## Cryptococcus neoformans CNAG_00232 Large subunit ribosomal protein L30e

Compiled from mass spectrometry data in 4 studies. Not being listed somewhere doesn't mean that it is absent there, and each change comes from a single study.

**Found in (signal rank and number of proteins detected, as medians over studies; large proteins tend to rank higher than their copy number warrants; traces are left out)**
cultured cells | no. 250 of 2700 (3 studies, 170 to 400)

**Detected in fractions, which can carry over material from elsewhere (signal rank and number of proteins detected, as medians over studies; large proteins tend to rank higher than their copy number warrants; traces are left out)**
cultured cells, cytoplasm | no. 220 of 820 (1 study)

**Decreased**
Cryptococcus neoformans KN99 cells; DMEM at 37°C and 5% CO2 vs YPD at 30°C, wild type: 4.2× (n=4)